## ACT1 Actin-1, Plasmodium berghei

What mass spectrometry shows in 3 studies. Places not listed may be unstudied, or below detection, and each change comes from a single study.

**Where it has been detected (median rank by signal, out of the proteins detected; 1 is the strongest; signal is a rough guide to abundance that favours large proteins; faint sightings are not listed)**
- zygotes  rank 14 of 1200 (1 study)
- schizonts  rank 240 of 1800 (1 study)
- salivary gland (Anopheles gambiae with Plasmodium berghei)  rank 400 of 3000 (1 study)

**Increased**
- Plasmodium berghei infection vs uninfected [salivary glands of adult female Anopheles gambiae mosquitoes]: quantified only in P. berghei infected (n=3)